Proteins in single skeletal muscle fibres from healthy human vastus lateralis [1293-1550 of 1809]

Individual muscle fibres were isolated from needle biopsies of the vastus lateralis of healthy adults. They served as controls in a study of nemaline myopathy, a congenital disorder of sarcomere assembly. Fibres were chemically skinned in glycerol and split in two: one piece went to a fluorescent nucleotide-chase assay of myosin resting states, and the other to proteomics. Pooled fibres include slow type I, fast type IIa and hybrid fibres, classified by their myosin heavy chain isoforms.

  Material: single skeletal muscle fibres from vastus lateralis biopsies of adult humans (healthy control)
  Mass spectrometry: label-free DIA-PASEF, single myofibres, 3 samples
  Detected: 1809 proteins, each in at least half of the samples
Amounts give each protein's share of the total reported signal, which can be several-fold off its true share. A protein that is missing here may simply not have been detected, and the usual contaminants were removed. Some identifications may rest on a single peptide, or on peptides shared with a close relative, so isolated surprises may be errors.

  EEA1 [Q15075]: 45 ppm
  BTF3L4 [Q96K17]: 45 ppm
  GPT [P24298]: 45 ppm, seen in 2 of 3
  FAM120A [Q9NZB2]: 45 ppm
  SPG7 [Q9UQ90]: 45 ppm
  CRYZ [Q08257]: 45 ppm, seen in 2 of 3
  S100A12 [P80511]: 45 ppm, seen in 2 of 3
  PPP1R12B [O60237]: 44 ppm
  CLPB [Q9H078]: 44 ppm
  DERA [Q9Y315]: 44 ppm
  DHRS7B [Q6IAN0]: 44 ppm
  OGN [P20774]: 44 ppm, seen in 2 of 3
  TMED7 [Q9Y3B3]: 44 ppm
  ME2 [P23368]: 44 ppm
  TXN2 [Q99757]: 44 ppm, seen in 2 of 3
  SUB1 [P53999]: 44 ppm
  PLIN2 [Q99541]: 44 ppm
  ESYT1 [Q9BSJ8]: 44 ppm
  MAP3K20 [Q9NYL2]: 44 ppm
  ARF6 [P62330]: 43 ppm, seen in 2 of 3
  SEPTIN2 [Q15019]: 43 ppm
  NAP1L1 [P55209]: 43 ppm
  RPS17 [P08708]: 43 ppm
  PREP [P48147]: 43 ppm
  POR [P16435]: 43 ppm
  MYG1 [Q9HB07]: 43 ppm, seen in 2 of 3
  LDHD [Q86WU2]: 43 ppm
  RPL3 [P39023]: 43 ppm, seen in 2 of 3
  PDCD6 [O75340]: 43 ppm
  ALPK3 [Q96L96]: 43 ppm
  LEMD2 [Q8NC56]: 43 ppm
  PGLS [O95336]: 43 ppm, seen in 2 of 3
  AHSG [P02765]: 43 ppm, seen in 2 of 3
  KLC1 [Q07866]: 43 ppm
  NOS1 [P29475]: 43 ppm
  CSNK2A1 [P68400]: 42 ppm
  PCBP2 [Q15366]: 42 ppm, seen in 2 of 3
  FUBP1 [Q96AE4]: 42 ppm
  OSBP [P22059]: 42 ppm
  NARS1 [O43776]: 42 ppm, seen in 2 of 3
  ATP6V1A [P38606]: 42 ppm, seen in 2 of 3
  RASIP1 [Q5U651]: 42 ppm, seen in 2 of 3
  TMLHE [Q9NVH6]: 42 ppm
  LARS1 [Q9P2J5]: 42 ppm
  PDPR [Q8NCN5]: 42 ppm
  MRPL39 [Q9NYK5]: 42 ppm
  GPC1 [P35052]: 42 ppm
  ADPRS [Q9NX46]: 42 ppm, seen in 2 of 3
  UBE2D3 [P61077]: 41 ppm
  NCSTN [Q92542]: 41 ppm
  BAG6 [P46379]: 41 ppm
  PRKG1 [Q13976]: 41 ppm
  SNX2 [O60749]: 41 ppm
  ATP6V1E1 [P36543]: 41 ppm
  EIF2B5 [Q13144]: 41 ppm
  FBL [P22087]: 41 ppm
  RCN2 [Q14257]: 41 ppm
  KLHL31 [Q9H511]: 41 ppm
  SFPQ [P23246]: 41 ppm
  GPHN [Q9NQX3]: 41 ppm
  LAMA4 [Q16363]: 41 ppm
  CEFIP [Q711Q0]: 41 ppm
  SGTA [O43765]: 40 ppm, seen in 2 of 3
  MAT2A [P31153]: 40 ppm
  VWA8 [A3KMH1]: 40 ppm
  DHX9 [Q08211]: 40 ppm
  ACACB [O00763]: 40 ppm
  AGPAT3 [Q9NRZ7]: 40 ppm
  SF3B2 [Q13435]: 40 ppm
  ILF3 [Q12906]: 40 ppm
  MSI2 [Q96DH6]: 40 ppm
  RDH13 [Q8NBN7]: 40 ppm
  NCLN [Q969V3]: 40 ppm
  YARS2 [Q9Y2Z4]: 40 ppm
  RDX [P35241]: 40 ppm
  IPO7 [O95373]: 40 ppm
  LAMTOR5 [O43504]: 40 ppm
  MECR [Q9BV79]: 39 ppm
  TMED9 [Q9BVK6]: 39 ppm
  RPL38 [P63173]: 39 ppm
  EIF4B [P23588]: 39 ppm
  LAMA5 [O15230]: 39 ppm
  ACTR10 [Q9NZ32]: 39 ppm, seen in 2 of 3
  SIAE [Q9HAT2]: 39 ppm, seen in 2 of 3
  AKR7A2 [O43488]: 39 ppm
  OSBPL6 [Q9BZF3]: 39 ppm
  HSPA4 [P34932]: 39 ppm
  ATP6V1B2 [P21281]: 39 ppm, seen in 2 of 3
  RBM8A [Q9Y5S9]: 39 ppm
  EIF2S3 [P41091]: 39 ppm
  RPS5 [P46782]: 39 ppm
  OXSR1 [O95747]: 39 ppm
  SERBP1 [Q8NC51]: 39 ppm
  EIF4H [Q15056]: 38 ppm, seen in 2 of 3
  SERPIND1 [P05546]: 38 ppm, seen in 2 of 3
  MAPK14 [Q16539]: 38 ppm
  SND1 [Q7KZF4]: 38 ppm
  PTRH2 [Q9Y3E5]: 38 ppm
  SMTNL1 [A8MU46]: 38 ppm
  TMX3 [Q96JJ7]: 38 ppm
  EZR [P15311]: 38 ppm
  APOA2 [P02652]: 38 ppm, seen in 2 of 3
  PRPSAP2 [O60256]: 38 ppm
  NAPRT [Q6XQN6]: 38 ppm, seen in 2 of 3
  DYNC1LI1 [Q9Y6G9]: 38 ppm
  PFKP [Q01813]: 38 ppm, seen in 2 of 3
  MRPL45 [Q9BRJ2]: 37 ppm
  LGALSL [Q3ZCW2]: 37 ppm, seen in 2 of 3
  ARHGDIB [P52566]: 37 ppm, seen in 2 of 3
  RPN2 [P04844]: 37 ppm
  UQCC1 [Q9NVA1]: 37 ppm
  ITGA7 [Q13683]: 37 ppm
  ZC3H15 [Q8WU90]: 37 ppm
  PRPF8 [Q6P2Q9]: 37 ppm
  SPTA1 [P02549]: 37 ppm
  ANK2 [Q01484]: 37 ppm
  HINT1 [P49773]: 37 ppm, seen in 2 of 3
  NRDC [O43847]: 37 ppm, seen in 2 of 3
  NPLOC4 [Q8TAT6]: 37 ppm
  TNPO1 [Q92973]: 37 ppm
  TRIM25 [Q14258]: 37 ppm
  AK3 [Q9UIJ7]: 37 ppm, seen in 2 of 3
  SRI [P30626]: 37 ppm, seen in 2 of 3
  EIF3E [P60228]: 37 ppm
  PRMT5 [O14744]: 36 ppm
  MT-ND3 [P03897]: 36 ppm
  TMX1 [Q9H3N1]: 36 ppm
  LMNB1 [P20700]: 36 ppm, seen in 2 of 3
  CA2 [P00918]: 36 ppm
  TMX4 [Q9H1E5]: 36 ppm
  RTN4IP1 [Q8WWV3]: 36 ppm
  IQGAP1 [P46940]: 36 ppm
  MFAP4 [P55083]: 36 ppm
  DYNC1LI2 [O43237]: 36 ppm
  GLRX3 [O76003]: 36 ppm
  PTGES3 [Q15185]: 36 ppm
  FUCA1 [P04066]: 36 ppm
  EIF3G [O75821]: 36 ppm, seen in 2 of 3
  NIPSNAP3A [Q9UFN0]: 36 ppm
  BCS1L [Q9Y276]: 35 ppm, seen in 2 of 3
  EEF2K [O00418]: 35 ppm, seen in 2 of 3
  CIRBP [Q14011]: 35 ppm
  SPARC [P09486]: 35 ppm, seen in 2 of 3
  KHDRBS1 [Q07666]: 35 ppm
  GADD45GIP1 [Q8TAE8]: 35 ppm
  HIBCH [Q6NVY1]: 35 ppm
  PANK4 [Q9NVE7]: 35 ppm
  COPA [P53621]: 35 ppm
  TRIM54 [Q9BYV2]: 35 ppm
  CSE1L [P55060]: 35 ppm
  SDR39U1 [Q9NRG7]: 35 ppm
  SERPINC1 [P01008]: 35 ppm
  DYNLRB1 [Q9NP97]: 34 ppm, seen in 2 of 3
  DCAF7 [P61962]: 34 ppm
  TMEM14C [Q9P0S9]: 34 ppm
  CPNE3 [O75131]: 34 ppm, seen in 2 of 3
  ADSS1 [Q8N142]: 34 ppm
  CILP [O75339]: 34 ppm
  CARM1 [Q86X55]: 34 ppm
  CYB5A [P00167]: 34 ppm, seen in 2 of 3
  DNAJB6 [O75190]: 34 ppm
  CNP [P09543]: 34 ppm
  FILIP1 [Q7Z7B0]: 34 ppm
  TPT1 [P13693]: 33 ppm, seen in 2 of 3
  PRKDC [P78527]: 33 ppm
  COMT [P21964]: 33 ppm
  TSN [Q15631]: 33 ppm, seen in 2 of 3
  OPLAH [O14841]: 33 ppm
  SLC25A24 [Q6NUK1]: 33 ppm, seen in 2 of 3
  UBA1 [P22314]: 33 ppm
  STX8 [Q9UNK0]: 33 ppm
  SLC2A4 [P14672]: 33 ppm
  ASPN [Q9BXN1]: 33 ppm
  FLOT2 [Q14254]: 33 ppm
  SYNGR1 [O43759]: 33 ppm
  SUCLG2 [Q96I99]: 33 ppm, seen in 2 of 3
  HRG [P04196]: 33 ppm
  HNRNPH3 [P31942]: 33 ppm, seen in 2 of 3
  FARSA [Q9Y285]: 33 ppm
  ATP6V1F [Q16864]: 33 ppm
  GLUL [P15104]: 33 ppm
  STAT3 [P40763]: 32 ppm
  ATIC [P31939]: 32 ppm
  BCKDHB [P21953]: 32 ppm, seen in 2 of 3
  ABHD14B [Q96IU4]: 32 ppm, seen in 2 of 3
  RABGEF1 [Q9UJ41]: 32 ppm
  ARCN1 [P48444]: 32 ppm
  CLINT1 [Q14677]: 32 ppm, seen in 2 of 3
  NAXE [Q8NCW5]: 32 ppm
  SIRT2 [Q8IXJ6]: 32 ppm
  HPRT1 [P00492]: 32 ppm
  TIMM9 [Q9Y5J7]: 31 ppm, seen in 2 of 3
  UCHL3 [P15374]: 31 ppm
  ILK [Q13418]: 31 ppm
  TSFM [P43897]: 31 ppm
  ATL2 [Q8NHH9]: 31 ppm
  LYRM7 [Q5U5X0]: 31 ppm
  SQOR [Q9Y6N5]: 31 ppm
  LRPAP1 [P30533]: 31 ppm, seen in 2 of 3
  TIMM10 [P62072]: 31 ppm
  STAT1 [P42224]: 31 ppm
  DYNC1I2 [Q13409]: 31 ppm
  HNRNPAB [Q99729]: 31 ppm
  STX12 [Q86Y82]: 31 ppm, seen in 2 of 3
  ITIH2 [P19823]: 31 ppm
  MRPS25 [P82663]: 31 ppm
  HMGB2 [P26583]: 30 ppm, seen in 2 of 3
  TRIM21 [P19474]: 30 ppm
  CTTN [Q14247]: 30 ppm, seen in 2 of 3
  TKT [P29401]: 30 ppm, seen in 2 of 3
  TFRC [P02786]: 30 ppm, seen in 2 of 3
  CP [P00450]: 30 ppm
  RAB5C [P51148]: 30 ppm, seen in 2 of 3
  MYO18B [Q8IUG5]: 30 ppm
  AVEN [Q9NQS1]: 30 ppm, seen in 2 of 3
  MTDH [Q86UE4]: 30 ppm
  TUBB2A [Q13885]: 30 ppm, seen in 2 of 3
  SCFD1 [Q8WVM8]: 30 ppm
  RAB2A [P61019]: 30 ppm, seen in 2 of 3
  EIF2S2 [P20042]: 30 ppm
  PON2 [Q15165]: 29 ppm, seen in 2 of 3
  RBM39 [Q14498]: 29 ppm
  ANK3 [Q12955]: 29 ppm
  CAB39 [Q9Y376]: 29 ppm
  EIF4G2 [P78344]: 29 ppm
  S100A14 [Q9HCY8]: 29 ppm
  LNPEP [Q9UIQ6]: 29 ppm
  RAB5A [P20339]: 29 ppm
  PIGS [Q96S52]: 29 ppm
  NAPG [Q99747]: 29 ppm
  LCP1 [P13796]: 29 ppm
  LSM8 [O95777]: 28 ppm
  RPS23 [P62266]: 28 ppm
  BCKDK [O14874]: 28 ppm
  APPL1 [Q9UKG1]: 28 ppm, seen in 2 of 3
  RILP [Q96NA2]: 28 ppm
  AP1M1 [Q9BXS5]: 28 ppm
  PABPN1 [Q86U42]: 28 ppm
  MRPL49 [Q13405]: 28 ppm
  GSTK1 [Q9Y2Q3]: 28 ppm
  HYOU1 [Q9Y4L1]: 28 ppm, seen in 2 of 3
  STX4 [Q12846]: 28 ppm
  UBAP2L [Q14157]: 28 ppm
  ERAP1 [Q9NZ08]: 28 ppm
  KTN1 [Q86UP2]: 27 ppm
  CARNS1 [A5YM72]: 27 ppm
  VKORC1L1 [Q8N0U8]: 27 ppm
  HLA-C [P10321]: 27 ppm
  RMDN1 [Q96DB5]: 27 ppm, seen in 2 of 3
  COL18A1 [P39060]: 27 ppm
  RCN1 [Q15293]: 27 ppm, seen in 2 of 3
  DCAF8 [Q5TAQ9]: 27 ppm, seen in 2 of 3
  MAIP1 [Q8WWC4]: 27 ppm
  LRRC2 [Q9BYS8]: 27 ppm
  RNF170 [Q96K19]: 27 ppm
  CTSC [P53634]: 27 ppm, seen in 2 of 3
  LRRC59 [Q96AG4]: 27 ppm
  SHMT2 [P34897]: 27 ppm